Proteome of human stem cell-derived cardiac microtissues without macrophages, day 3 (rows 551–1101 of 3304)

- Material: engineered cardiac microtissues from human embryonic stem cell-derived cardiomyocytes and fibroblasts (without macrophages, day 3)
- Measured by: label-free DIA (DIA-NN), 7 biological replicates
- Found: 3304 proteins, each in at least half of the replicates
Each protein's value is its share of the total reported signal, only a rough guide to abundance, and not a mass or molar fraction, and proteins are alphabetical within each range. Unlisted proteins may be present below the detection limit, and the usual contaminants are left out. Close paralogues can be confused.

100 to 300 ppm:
- ABAT, 4-aminobutyrate aminotransferase, mitochondrial
- ACAA1, 3-ketoacyl-CoA thiolase, peroxisomal
- ACAA2, 3-ketoacyl-CoA thiolase, mitochondrial
- ACAD9, Complex I assembly factor ACAD9, mitochondrial
- ACOT7, Cytosolic acyl coenzyme A thioester hydrolase
- ACOT9, Acyl-coenzyme A thioesterase 9, mitochondrial
- ACP1, Low molecular weight phosphotyrosine protein phosphatase
- ACTR1A, Alpha-centractin
- ACTR2, Actin-related protein 2
- ACTR3, Actin-related protein 3
- ACY1, Aminoacylase-1
- AGPS, Alkyldihydroxyacetonephosphate synthase, peroxisomal
- AIMP2, Aminoacyl tRNA synthase complex-interacting multifunctional protein 2
- AK2, Adenylate kinase 2, mitochondrial
- AK4, Adenylate kinase 4, mitochondrial
- AKR1A1, Aldo-keto reductase family 1 member A1
- AKR1B1, Aldo-keto reductase family 1 member B1
- AKR1C2, Aldo-keto reductase family 1 member C2
- AKR1C3, Aldo-keto reductase family 1 member C3
- ALDH1B1, Aldehyde dehydrogenase X, mitochondrial
- ALDH1L2, Mitochondrial 10-formyltetrahydrofolate dehydrogenase
- ALDH3A2, Aldehyde dehydrogenase family 3 member A2
- ALDH6A1, Methylmalonate-semialdehyde/malonate-semialdehyde dehydrogenase [acylating], mitochondrial
- ANK2, Ankyrin-2
- ANK3, Ankyrin-3
- ANP32A, Acidic leucine-rich nuclear phosphoprotein 32 family member A
- ANP32B, Acidic leucine-rich nuclear phosphoprotein 32 family member B
- ANXA11, Annexin A11
- ANXA3, Annexin A3
- ANXA4, Annexin A4
- ANXA7, Annexin A7
- AP2S1, AP-2 complex subunit sigma
- AP3B1, AP-3 complex subunit beta-1
- APOBEC2, C->U-editing enzyme APOBEC-2
- APOE, Apolipoprotein E
- APOO, MICOS complex subunit MIC26
- ARCN1, Coatomer subunit delta
- ARF6, ADP-ribosylation factor 6
- ARHGEF11, Rho guanine nucleotide exchange factor 11
- ARPC1A, Actin-related protein 2/3 complex subunit 1A
- ARPC2, Actin-related protein 2/3 complex subunit 2
- ARPC5, Actin-related protein 2/3 complex subunit 5
- ASAH1, Acid ceramidase
- ATAD1, Outer mitochondrial transmembrane helix translocase
- ATAD3A, ATPase family AAA domain-containing protein 3A
- ATIC, Bifunctional purine biosynthesis protein ATIC
- ATP1B3, Sodium/potassium-transporting ATPase subunit beta-3
- ATP2B4, Plasma membrane calcium-transporting ATPase 4
- ATP5MK, ATP synthase F(0) complex subunit k, mitochondrial
- ATP6V0A1, V-type proton ATPase 116 kDa subunit a 1
- ATP6V0D1, V-type proton ATPase subunit d 1
- ATP6V1E1, V-type proton ATPase subunit E 1
- ATPAF1, ATP synthase mitochondrial F1 complex assembly factor 1
- AZGP1, Zinc-alpha-2-glycoprotein
- BANF1, Barrier-to-autointegration factor
- BASP1, Brain acid soluble protein 1
- BCAM, Basal cell adhesion molecule
- BCAP31, B-cell receptor-associated protein 31
- BLMH, Bleomycin hydrolase
- BZW2, eIF5-mimic protein 1
- C3, Complement C3
- CAND1, Cullin-associated NEDD8-dissociated protein 1
- CAPN2, Calpain-2 catalytic subunit
- CAPNS1, Calpain small subunit 1
- CAPZA1, F-actin-capping protein subunit alpha-1
- CAPZB, F-actin-capping protein subunit beta
- CAV1, Caveolin-1
- CBX3, Chromobox protein homolog 3
- CCT5, T-complex protein 1 subunit epsilon
- CCT7, T-complex protein 1 subunit eta
- CD151, CD151 antigen
- CD2BP2, CD2 antigen cytoplasmic tail-binding protein 2
- CD36, Platelet glycoprotein 4
- CD44, CD44 antigen
- CD81, CD81 antigen
- CDC42, Cell division control protein 42 homolog
- CDH2, Cadherin-2
- CDIPT, CDP-diacylglycerol--inositol 3-phosphatidyltransferase
- CFL2, Cofilin-2
- CHCHD3, MICOS complex subunit MIC19
- CHD4, Chromodomain-helicase-DNA-binding protein 4
- CHMP4B, Charged multivesicular body protein 4b
- CIRBP, Cold-inducible RNA-binding protein
- CISD2, CDGSH iron-sulfur domain-containing protein 2
- CKMT2, Creatine kinase S-type, mitochondrial
- CLIC4, Chloride intracellular channel protein 4
- CLPTM1, Putative lipid scramblase CLPTM1
- CMPK1, UMP-CMP kinase
- CNDP2, Cytosolic non-specific dipeptidase
- COL14A1, Collagen alpha-1(XIV) chain
- COL6A1, Collagen alpha-1(VI) chain
- COLGALT1, Procollagen galactosyltransferase 1
- COMT, Catechol O-methyltransferase
- COPB1, Coatomer subunit beta
- COPB2, Coatomer subunit beta'
- COPE, Coatomer subunit epsilon
- COPG1, Coatomer subunit gamma-1
- CORO1C, Coronin-1C
- COX17, Cytochrome c oxidase copper chaperone
- CP, Ceruloplasmin
- CPD, Carboxypeptidase D
- CPNE1, Copine-1
- CPNE3, Copine-3
- CRKL, Crk-like protein
- CRTAP, Cartilage-associated protein
- CSE1L, Exportin-2
- CSK, Tyrosine-protein kinase CSK
- CSNK2A1, Casein kinase II subunit alpha
- CSRP1, Cysteine and glycine-rich protein 1
- CTNNA1, Catenin alpha-1
- CTNND1, Catenin delta-1
- CTTN, Src substrate cortactin
- CUTA, Protein CutA
- CYB5B, Cytochrome b5 type B
- CYB5R1, NADH-cytochrome b5 reductase 1
- CYP51A1, Lanosterol 14-alpha demethylase
- DAD1, Dolichyl-diphosphooligosaccharide--protein glycosyltransferase subunit DAD1
- DARS1, Aspartate--tRNA ligase, cytoplasmic
- DCTN2, Dynactin subunit 2
- DDB1, DNA damage-binding protein 1
- DDX1, ATP-dependent RNA helicase DDX1
- DDX3X, ATP-dependent RNA helicase DDX3X
- DDX5, Probable ATP-dependent RNA helicase DDX5
- DDX6, Probable ATP-dependent RNA helicase DDX6
- DGLUCY, D-glutamate cyclase, mitochondrial
- DHCR7, 7-dehydrocholesterol reductase
- DLG5, Disks large homolog 5
- DNAJA2, DnaJ homolog subfamily A member 2
- DNAJB11, DnaJ homolog subfamily B member 11
- DNM1L, Dynamin-1-like protein
- DNM2, Dynamin-2
- DYNLL1, Dynein light chain 1, cytoplasmic
- DYNLRB1, Dynein light chain roadblock-type 1
- DYSF, Dysferlin
- ECI2, Enoyl-CoA delta isomerase 2
- EFL1, Elongation factor-like GTPase 1
- EFTUD2, 116 kDa U5 small nuclear ribonucleoprotein component
- EHD1, EH domain-containing protein 1
- EHD4, EH domain-containing protein 4
- EIF2S3, Eukaryotic translation initiation factor 2 subunit 3
- EIF3A, Eukaryotic translation initiation factor 3 subunit A
- EIF3B, Eukaryotic translation initiation factor 3 subunit B
- EIF3C, Eukaryotic translation initiation factor 3 subunit C
- EIF3E, Eukaryotic translation initiation factor 3 subunit E
- EIF3F, Eukaryotic translation initiation factor 3 subunit F
- EIF4A2, Eukaryotic initiation factor 4A-II
- EIF4A3, Eukaryotic initiation factor 4A-III
- EIF4H, Eukaryotic translation initiation factor 4H
- ELAVL1, ELAV-like protein 1
- ELOB, Elongin-B
- EPRS1, Bifunctional glutamate/proline--tRNA ligase
- ERGIC1, Endoplasmic reticulum-Golgi intermediate compartment protein 1
- ERLIN2, Erlin-2
- ERP44, Endoplasmic reticulum resident protein 44
- ESD, S-formylglutathione hydrolase
- ESYT1, Extended synaptotagmin-1
- ETHE1, Persulfide dioxygenase ETHE1, mitochondrial
- EZR, Ezrin
- FAP, Prolyl endopeptidase FAP
- FDFT1, Squalene synthase
- FDXR, NADPH:adrenodoxin oxidoreductase, mitochondrial
- FERMT2, Fermitin family homolog 2
- FKBP2, Peptidyl-prolyl cis-trans isomerase FKBP2
- FKBP4, Peptidyl-prolyl cis-trans isomerase FKBP4
- FKBP9, Peptidyl-prolyl cis-trans isomerase FKBP9
- FLNB, Filamin-B
- FLOT1, Flotillin-1
- FTL, Ferritin light chain
- FUBP3, Far upstream element-binding protein 3
- G6PD, Glucose-6-phosphate 1-dehydrogenase
- GAA, Lysosomal alpha-glucosidase
- GALE, UDP-glucose 4-epimerase
- GARS1, Glycine--tRNA ligase
- GART, Trifunctional purine biosynthetic protein adenosine-3
- GATM, Glycine amidinotransferase, mitochondrial
- GBE1, 1,4-alpha-glucan-branching enzyme
- GCN1, Stalled ribosome sensor GCN1
- GET3, ATPase GET3
- GFM1, Elongation factor G, mitochondrial
- GLB1, Beta-galactosidase
- GLG1, Golgi apparatus protein 1
- GLO1, Lactoylglutathione lyase
- GLRX5, Glutaredoxin-related protein 5, mitochondrial
- GLS, Glutaminase kidney isoform, mitochondrial
- GM2A, Ganglioside GM2 activator
- GNAI3, Guanine nucleotide-binding protein G(i) subunit alpha-3
- GNAS, Guanine nucleotide-binding protein G(s) subunit alpha isoforms short
- GNB1, Guanine nucleotide-binding protein G(I)/G(S)/G(T) subunit beta-1
- GNB2, Guanine nucleotide-binding protein G(I)/G(S)/G(T) subunit beta-2
- GNG12, Guanine nucleotide-binding protein G(I)/G(S)/G(O) subunit gamma-12
- GNS, N-acetylglucosamine-6-sulfatase
- GPD2, Glycerol-3-phosphate dehydrogenase, mitochondrial
- GPX1, Glutathione peroxidase 1
- GRHPR, Glyoxylate reductase/hydroxypyruvate reductase
- GRPEL1, GrpE protein homolog 1, mitochondrial
- GSR, Glutathione reductase, mitochondrial
- GSTK1, Glutathione S-transferase kappa 1
- GTF2I, General transcription factor II-I
- GTPBP4, GTP-binding protein 4
- GYS1, Glycogen [starch] synthase, muscle
- H3C1/H3-3A/H3-4/…, Histone H3.1
- HDAC2, Histone deacetylase 2
- HDGF, Hepatoma-derived growth factor
- HEXB, Beta-hexosaminidase subunit beta
- HIBADH, 3-hydroxyisobutyrate dehydrogenase, mitochondrial
- HINT1, Adenosine 5'-monophosphoramidase HINT1
- HINT2, Adenosine 5'-monophosphoramidase HINT2
- HLA-B, HLA class I histocompatibility antigen, B alpha chain
- HMGCS1, Hydroxymethylglutaryl-CoA synthase, cytoplasmic
- HNRNPDL, Heterogeneous nuclear ribonucleoprotein D-like
- HNRNPF, Heterogeneous nuclear ribonucleoprotein F
- HNRNPH2, Heterogeneous nuclear ribonucleoprotein H2
- HNRNPH3, Heterogeneous nuclear ribonucleoprotein H3
- HNRNPUL2, Heterogeneous nuclear ribonucleoprotein U-like protein 2
- HRC, Sarcoplasmic reticulum histidine-rich calcium-binding protein
- HSDL2, Hydroxysteroid dehydrogenase-like protein 2
- HSPA4, Heat shock 70 kDa protein 4
- HSPB6, Heat shock protein beta-6
- HSPB8, Heat shock protein beta-8
- HSPH1, Heat shock protein 105 kDa
- HYOU1, Hypoxia up-regulated protein 1
- IARS2, Isoleucine--tRNA ligase, mitochondrial
- IDH1, Isocitrate dehydrogenase [NADP] cytoplasmic
- IDH3B, Isocitrate dehydrogenase [NAD] subunit beta, mitochondrial
- IDH3G, Isocitrate dehydrogenase [NAD] subunit gamma, mitochondrial
- IGF2BP3, Insulin-like growth factor 2 mRNA-binding protein 3
- ILF3, Interleukin enhancer-binding factor 3
- ILK, Scaffold protein ILK
- ILVBL, 2-hydroxyacyl-CoA lyase 2
- IMPA1, Inositol monophosphatase 1
- INPPL1, Phosphatidylinositol 3,4,5-trisphosphate 5-phosphatase 2
- IPO5, Importin-5
- IQGAP1, Ras GTPase-activating-like protein IQGAP1
- ISOC1, Isochorismatase domain-containing protein 1
- ISOC2, Isochorismatase domain-containing protein 2
- ISYNA1, Inositol-3-phosphate synthase 1
- ITGA5, Integrin alpha-5
- ITGA7, Integrin alpha-7
- ITGAV, Integrin alpha-V
- IVD, Isovaleryl-CoA dehydrogenase, mitochondrial
- JUP, Junction plakoglobin
- KCTD12, BTB/POZ domain-containing protein KCTD12
- KHDRBS1, KH domain-containing, RNA-binding, signal transduction-associated protein 1
- KHSRP, Far upstream element-binding protein 2
- KPNA6, Importin subunit alpha-7
- KPNB1, Importin subunit beta-1
- KRAS, GTPase KRas
- KTN1, Kinectin
- LAMA2, Laminin subunit alpha-2
- LAMB2, Laminin subunit beta-2
- LANCL1, Glutathione S-transferase LANCL1
- LARS1, Leucine--tRNA ligase, cytoplasmic
- LASP1, LIM and SH3 domain protein 1
- LETM1, Mitochondrial proton/calcium exchanger protein
- LGALS3BP, Galectin-3-binding protein
- LIN28A, Protein lin-28 homolog A
- LMAN1, Protein ERGIC-53
- LMAN2, Vesicular integral-membrane protein VIP36
- LMNB1, Lamin-B1
- LONP1, Lon protease homolog, mitochondrial
- LRRC47, Leucine-rich repeat-containing protein 47
- LSS, Lanosterol synthase
- LTA4H, Leukotriene A-4 hydrolase
- MAGED2, Melanoma-associated antigen D2
- MAP1B, Microtubule-associated protein 1B
- MAP4, Microtubule-associated protein 4
- MAPK14, Mitogen-activated protein kinase 14
- MAPK3, Mitogen-activated protein kinase 3
- MARS1, Methionine--tRNA ligase, cytoplasmic
- MAT2A, S-adenosylmethionine synthase isoform type-2
- MB, Myoglobin
- MCCC2, Methylcrotonoyl-CoA carboxylase beta chain, mitochondrial
- MCM5, DNA replication licensing factor MCM5
- MCM7, DNA replication licensing factor MCM7
- ME2, NAD-dependent malic enzyme, mitochondrial
- MFGE8, Lactadherin
- MFN2, Mitofusin-2
- MLEC, Malectin
- MOGS, Mannosyl-oligosaccharide glucosidase
- MPDU1, Mannose-P-dolichol utilization defect 1 protein
- MRPL12, Large ribosomal subunit protein bL12m
- MRPL2, Large ribosomal subunit protein uL2m
- MRPL37, Large ribosomal subunit protein mL37
- MTHFD1L, Monofunctional C1-tetrahydrofolate synthase, mitochondrial
- MTPN, Myotrophin
- MVP, Major vault protein
- MYDGF, Myeloid-derived growth factor
- MYO18A, Unconventional myosin-XVIIIa
- MYO18B, Unconventional myosin-XVIIIb
- MYO1B, Unconventional myosin-Ib
- MYOF, Myoferlin
- MYOM1, Myomesin-1
- MYOZ2, Myozenin-2
- NACA, Nascent polypeptide-associated complex subunit alpha, muscle-specific form
- NAGLU, Alpha-N-acetylglucosaminidase
- NAMPT, Nicotinamide phosphoribosyltransferase
- NAPA, Alpha-soluble NSF attachment protein
- NASP, Nuclear autoantigenic sperm protein
- NDUFA4, Cytochrome c oxidase subunit NDUFA4
- NDUFA5, NADH dehydrogenase [ubiquinone] 1 alpha subcomplex subunit 5
- NDUFA8, NADH dehydrogenase [ubiquinone] 1 alpha subcomplex subunit 8
- NDUFA9, NADH dehydrogenase [ubiquinone] 1 alpha subcomplex subunit 9, mitochondrial
- NDUFAB1, Acyl carrier protein, mitochondrial
- NDUFB1, NADH dehydrogenase [ubiquinone] 1 beta subcomplex subunit 1
- NDUFB11, NADH dehydrogenase [ubiquinone] 1 beta subcomplex subunit 11, mitochondrial
- NDUFB8, NADH dehydrogenase [ubiquinone] 1 beta subcomplex subunit 8, mitochondrial
- NDUFS3, NADH dehydrogenase [ubiquinone] iron-sulfur protein 3, mitochondrial
- NDUFS4, NADH dehydrogenase [ubiquinone] iron-sulfur protein 4, mitochondrial
- NDUFS7, NADH dehydrogenase [ubiquinone] iron-sulfur protein 7, mitochondrial
- NDUFS8, NADH dehydrogenase [ubiquinone] iron-sulfur protein 8, mitochondrial
- NDUFV1, NADH dehydrogenase [ubiquinone] flavoprotein 1, mitochondrial
- NEBL, Nebulette
- NEDD8, Ubiquitin-like protein NEDD8
- NEXN, Nexilin
- NIPSNAP3A, Protein NipSnap homolog 3A
- NME2, Nucleoside diphosphate kinase B
- NNMT, Nicotinamide N-methyltransferase
- NOMO3/NOMO2, BOS complex subunit NOMO3
- NOP58, Nucleolar protein 58
- NPEPPS, Puromycin-sensitive aminopeptidase
- NPTN, Neuroplastin
- NSF, Vesicle-fusing ATPase
- NUDT4, Diphosphoinositol polyphosphate phosphohydrolase 2
- NUTF2, Nuclear transport factor 2
- OCIAD1, OCIA domain-containing protein 1
- OLA1, Obg-like ATPase 1
- ORM2, Alpha-1-acid glycoprotein 2
- OSTF1, Osteoclast-stimulating factor 1
- OTUB1, Ubiquitin thioesterase OTUB1
- P4HA2, Prolyl 4-hydroxylase subunit alpha-2
- PA2G4, Proliferation-associated protein 2G4
- PABPC4, Polyadenylate-binding protein 4
- PAFAH1B3, Platelet-activating factor acetylhydrolase IB subunit alpha1
- PAICS, Bifunctional phosphoribosylaminoimidazole carboxylase/phosphoribosylaminoimidazole succinocarboxamide synthetase
- PALM2AKAP2, PALM2-AKAP2 fusion protein
- PARP1, Poly [ADP-ribose] polymerase 1
- PCCA, Propionyl-CoA carboxylase alpha chain, mitochondrial
- PCMT1, Protein-L-isoaspartate(D-aspartate) O-methyltransferase
- PDCD5, Programmed cell death protein 5
- PDCD6IP, Programmed cell death 6-interacting protein
- PDHX, Pyruvate dehydrogenase protein X component, mitochondrial
- PDLIM3, PDZ and LIM domain protein 3
- PDXK, Pyridoxal kinase
- PEA15, Astrocytic phosphoprotein PEA-15
- PELP1, Proline-, glutamic acid- and leucine-rich protein 1
- PFKFB3, 6-phosphofructo-2-kinase/fructose-2,6-bisphosphatase 3
- PFKL, ATP-dependent 6-phosphofructokinase, liver type
- PFN2, Profilin-2
- PGD, 6-phosphogluconate dehydrogenase, decarboxylating
- PGLS, 6-phosphogluconolactonase
- PGLYRP2, N-acetylmuramoyl-L-alanine amidase
- PICALM, Phosphatidylinositol-binding clathrin assembly protein
- PKP2, Plakophilin-2
- PLA2G15, Lysosomal phospholipase A and acyltransferase
- PLBD2, Putative phospholipase B-like 2
- PLIN3, Perilipin-3
- PLOD1, Procollagen-lysine,2-oxoglutarate 5-dioxygenase 1
- PLS3, Plastin-3
- PMPCB, Mitochondrial-processing peptidase subunit beta
- POLDIP2, Polymerase delta-interacting protein 2
- PON2, Serum paraoxonase/arylesterase 2
- PPA1, Inorganic pyrophosphatase
- PPIG, Peptidyl-prolyl cis-trans isomerase G
- PPP1CB, Serine/threonine-protein phosphatase PP1-beta catalytic subunit
- PRAF2, PRA1 family protein 2
- PRCP, Lysosomal Pro-X carboxypeptidase
- PRDX4, Peroxiredoxin-4
- PRKAR1A, cAMP-dependent protein kinase type I-alpha regulatory subunit
- PRKCSH, Glucosidase 2 subunit beta
- PRMT1, Protein arginine N-methyltransferase 1
- PRPF19, Pre-mRNA-processing factor 19
- PRPF40A, Pre-mRNA-processing factor 40 homolog A
- PRPS1, Ribose-phosphate pyrophosphokinase 1
- PRSS23, Serine protease 23
- PRXL2A, Peroxiredoxin-like 2A
- PSMA1, Proteasome subunit alpha type-1
- PSMA2, Proteasome subunit alpha type-2
- PSMA4, Proteasome subunit alpha type-4
- PSMA5, Proteasome subunit alpha type-5
- PSMA6, Proteasome subunit alpha type-6
- PSMB2, Proteasome subunit beta type-2
- PSMB6, Proteasome subunit beta type-6
- PSMB7, Proteasome subunit beta type-7
- PSMC2, 26S proteasome regulatory subunit 7
- PSMC3, 26S proteasome regulatory subunit 6A
- PSMC4, 26S proteasome regulatory subunit 6B
- PSMC5, 26S proteasome regulatory subunit 8
- PSMC6, 26S proteasome regulatory subunit 10B
- PSMD11, 26S proteasome non-ATPase regulatory subunit 11
- PSMD12, 26S proteasome non-ATPase regulatory subunit 12
- PSMD2, 26S proteasome non-ATPase regulatory subunit 2
- PSMD3, 26S proteasome non-ATPase regulatory subunit 3
- PSMD6, 26S proteasome non-ATPase regulatory subunit 6
- PSMD7, 26S proteasome non-ATPase regulatory subunit 7
- PSME1, Proteasome activator complex subunit 1
- PTBP1, Polypyrimidine tract-binding protein 1
- PTCD3, Small ribosomal subunit protein mS39
- PTGIS, Prostacyclin synthase
- PXDN, Peroxidasin homolog
- PYCR1, Pyrroline-5-carboxylate reductase 1, mitochondrial
- PYGL, Glycogen phosphorylase, liver form
- RAB10, Ras-related protein Rab-10
- RAB18, Ras-related protein Rab-18
- RAB2A, Ras-related protein Rab-2A
- RAB5C, Ras-related protein Rab-5C
- RAD23B, UV excision repair protein RAD23 homolog B
- RALA, Ras-related protein Ral-A
- RALY, RNA-binding protein Raly
- RBBP7, Histone-binding protein RBBP7
- RBM14, RNA-binding protein 14
- RBM24/RBM38, RNA-binding protein 24
- RBM39, RNA-binding protein 39
- RCN1, Reticulocalbin-1
- RHOC, Rho-related GTP-binding protein RhoC
- RHOT2, Mitochondrial Rho GTPase 2
- RNPEP, Aminopeptidase B
- RNPS1, RNA-binding protein with serine-rich domain 1
- RPL19, Large ribosomal subunit protein eL19
- RPL28, Large ribosomal subunit protein eL28
- RPL37A, Large ribosomal subunit protein eL43
- RPL5, Large ribosomal subunit protein uL18
- RPS17, Small ribosomal subunit protein eS17
- RPS19, Small ribosomal subunit protein eS19
- RPS20, Small ribosomal subunit protein uS10
- RPS27L, Ribosomal protein eS27-like
- RRAGA, Ras-related GTP-binding protein A
- RRAS, Ras-related protein R-Ras
- RSL1D1, Ribosomal L1 domain-containing protein 1
- RTCB, RNA-splicing ligase RtcB homolog
- RTRAF, RNA transcription, translation and transport factor protein
- RUVBL1, RuvB-like 1
- RUVBL2, RuvB-like 2
- S100A13, Protein S100-A13
- SACM1L, Phosphatidylinositol-3-phosphatase SAC1
- SAMM50, Sorting and assembly machinery component 50 homolog
- SAP18, Histone deacetylase complex subunit SAP18
- SAR1A, Small COPII coat GTPase SAR1A
- SARS1, Serine--tRNA ligase, cytoplasmic
- SCAMP3, Secretory carrier-associated membrane protein 3
- SCCPDH, Saccharopine dehydrogenase-like oxidoreductase
- SCP2, Sterol carrier protein 2
- SDHA, Succinate dehydrogenase [ubiquinone] flavoprotein subunit, mitochondrial
- SEC11A, Signal peptidase complex catalytic subunit SEC11A
- SEC23A, Protein transport protein Sec23A
- SEC31A, Protein transport protein Sec31A
- SEC63, Translocation protein SEC63 homolog
- SELENBP1, Methanethiol oxidase
- SELENOM, Selenoprotein M
- SEPTIN7, Septin-7
- SEPTIN9, Septin-9
- SERPING1, Plasma protease C1 inhibitor
- SET, Protein SET
- SF3A3, Splicing factor 3A subunit 3
- SF3B1, Splicing factor 3B subunit 1
- SF3B2, Splicing factor 3B subunit 2
- SF3B3, Splicing factor 3B subunit 3
- SGTA, Small glutamine-rich tetratricopeptide repeat-containing protein alpha
- SH3BGRL, Adapter SH3BGRL
- SH3BGRL3, SH3 domain-binding glutamic acid-rich-like protein 3
- SHMT2, Serine hydroxymethyltransferase, mitochondrial
- SIL1, Nucleotide exchange factor SIL1
- SKP1, S-phase kinase-associated protein 1
- SLC16A1, Monocarboxylate transporter 1
- SLC25A1, Tricarboxylate transport protein, mitochondrial
- SLC25A13, Electrogenic aspartate/glutamate antiporter SLC25A13, mitochondrial
- SLC25A24, Mitochondrial adenyl nucleotide antiporter SLC25A24
- SLC3A2, Amino acid transporter heavy chain SLC3A2
- SLIRP, SRA stem-loop-interacting RNA-binding protein, mitochondrial
- SLIT3, Slit homolog 3 protein
- SMS, Spermine synthase
- SNRNP70, U1 small nuclear ribonucleoprotein 70 kDa
- SNRPA1, U2 small nuclear ribonucleoprotein A'
- SNRPB/SNRPN, Small nuclear ribonucleoprotein-associated proteins B and B'
- SNRPD1, Small nuclear ribonucleoprotein Sm D1
- SNRPD2, Small nuclear ribonucleoprotein Sm D2
- SNRPGP15/SNRPG, Putative small nuclear ribonucleoprotein G-like protein 15
- SNTA1, Alpha-1-syntrophin
- SNX3, Sorting nexin-3
- SOD1, Superoxide dismutase [Cu-Zn]
- SORBS2, Sorbin and SH3 domain-containing protein 2
- SPARC, SPARC
- SPCS2, Signal peptidase complex subunit 2
- SPTAN1, Spectrin alpha chain, non-erythrocytic 1
- SRI, Sorcin
- SRM, Spermidine synthase
- SRP9, Signal recognition particle 9 kDa protein
- SRSF10, Serine/arginine-rich splicing factor 10
- SSB, Lupus La protein
- STMN1, Stathmin
- STOML2, Stomatin-like protein 2, mitochondrial
- SUB1, Activated RNA polymerase II transcriptional coactivator p15
- SUCLG2, Succinate--CoA ligase [GDP-forming] subunit beta, mitochondrial
- SVIL, Supervillin
- SYNCRIP, Heterogeneous nuclear ribonucleoprotein Q
- SYNPO2, Synaptopodin-2
- SYNPO2L, Synaptopodin 2-like protein
- TAGLN, Transgelin
- TAGLN2, Transgelin-2
- TALDO1, Transaldolase
- TBRG4, FAST kinase domain-containing protein 4
- TECR, Very-long-chain enoyl-CoA reductase
- TFAM, Transcription factor A, mitochondrial
- THBS2, Thrombospondin-2
- THRAP3, Thyroid hormone receptor-associated protein 3
- TIA1, Cytotoxic granule associated RNA binding protein TIA1
- TIMM13, Mitochondrial import inner membrane translocase subunit Tim13
- TM9SF3, Transmembrane 9 superfamily member 3
- TMEM126A, Transmembrane protein 126A
- TMEM245, Transmembrane protein 245
- TMOD1, Tropomodulin-1
- TMPO, Lamina-associated polypeptide 2, isoforms beta/gamma
- TMSB4X, Thymosin beta-4
- TNPO1, Transportin-1
- TOMM70, Mitochondrial import receptor subunit TOM70
- TOR1AIP1, Torsin-1A-interacting protein 1
- TPD52L2, Tumor protein D54
- TPM2, Tropomyosin beta chain
- TPM3, Tropomyosin alpha-3 chain
- TPP1, Tripeptidyl-peptidase 1
- TPT1, Translationally-controlled tumor protein
- TRA2A, Transformer-2 protein homolog alpha
- TRIM55, Tripartite motif-containing protein 55
- TRMT10C, tRNA methyltransferase 10 homolog C
- TUBB3, Tubulin beta-3 chain
- TUBB4A, Tubulin beta-4A chain
- TXNDC12, Thioredoxin domain-containing protein 12
- TXNDC17, Thioredoxin domain-containing protein 17
- TXNDC5, Thioredoxin domain-containing protein 5
- TXNL1, Thioredoxin-like protein 1
- TXNRD1, Thioredoxin reductase 1, cytoplasmic
- UBA2, SUMO-activating enzyme subunit 2
- UBAP2L, Ubiquitin-associated protein 2-like
- UBE2L3, Ubiquitin-conjugating enzyme E2 L3
- UBE2M, NEDD8-conjugating enzyme Ubc12
- UBE2N, Ubiquitin-conjugating enzyme E2 N
- UBE2V1, Ubiquitin-conjugating enzyme E2 variant 1
- UFL1, E3 UFM1-protein ligase 1
- UGDH, UDP-glucose 6-dehydrogenase
- UGGT1, UDP-glucose:glycoprotein glucosyltransferase 1
- UQCRFS1, Cytochrome b-c1 complex subunit Rieske, mitochondrial
- UQCRQ, Cytochrome b-c1 complex subunit 8
- USP14, Ubiquitin carboxyl-terminal hydrolase 14
- USP5, Ubiquitin carboxyl-terminal hydrolase 5
- VAMP3, Vesicle-associated membrane protein 3
- VAPA, Vesicle-associated membrane protein-associated protein A
- VPS26A, Vacuolar protein sorting-associated protein 26A
- VPS35, Vacuolar protein sorting-associated protein 35
- WARS1, Tryptophan--tRNA ligase, cytoplasmic
- WDR18, WD repeat-containing protein 18
- XPO1, Exportin-1
- YWHAB, 14-3-3 protein beta/alpha